# PGD (6-phosphogluconate dehydrogenase, decarboxylating) in Canis lupus

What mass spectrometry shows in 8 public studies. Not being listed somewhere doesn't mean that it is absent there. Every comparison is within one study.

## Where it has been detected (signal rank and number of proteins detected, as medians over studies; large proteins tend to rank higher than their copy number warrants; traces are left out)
MDCK cells (Canis lupus familiaris with Influenza A virus) — no. 100 of 1300 (1 study)
SI-6 cells (Canis lupus familiaris with Influenza A virus) — no. 110 of 1300 (1 study)
endothelial colony-forming cells — no. 430 of 7200 (1 study)
mammary tumor — no. 350 of 2000 (1 study)

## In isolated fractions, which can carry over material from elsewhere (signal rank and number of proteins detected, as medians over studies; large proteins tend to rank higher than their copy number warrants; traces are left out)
MDCK cells, extracellular vesicles — no. 61 of 570 (1 study)
proximal colon, mucus — no. 320 of 3200 (1 study)
dog uterine stromal cells, extracellular vesicles — no. 280 of 2200 (1 study)
distal colon, mucus — no. 370 of 3600 (1 study)
adipose-derived mesenchymal stem cells, culture medium — no. 220 of 770 (1 study)
ileum, mucus — no. 440 of 3100 (1 study)
cecum, mucus — no. 460 of 2700 (1 study)
jejunum, mucus — no. 540 of 3500 (1 study)
duodenum, mucus — no. 650 of 3300 (1 study)

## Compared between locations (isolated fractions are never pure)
pooled cerebrospinal fluid from dogs; SEC fraction 3 (EV-enriched) vs intact CSF: 68x higher (n=3)
pooled cerebrospinal fluid from dogs; SEC fraction 3 vs SEC fraction 5: 20x higher (n=3)